== Citrate synthase (LOC123105232), Triticum aestivum [A0A3B6KQ76] ==

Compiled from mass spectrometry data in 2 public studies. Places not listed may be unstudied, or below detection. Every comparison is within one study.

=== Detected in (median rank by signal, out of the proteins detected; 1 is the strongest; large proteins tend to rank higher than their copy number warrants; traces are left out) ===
* root — no. 470 of 6100 (1 study)
* leaf — no. 2400 of 4100 (1 study)

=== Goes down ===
* drought (20% PEG-6000, 8 days) vs control — leaves of hydroponically grown wheat seedlings (cultivar Leningradskaya 6) — 1.5-fold (n=3)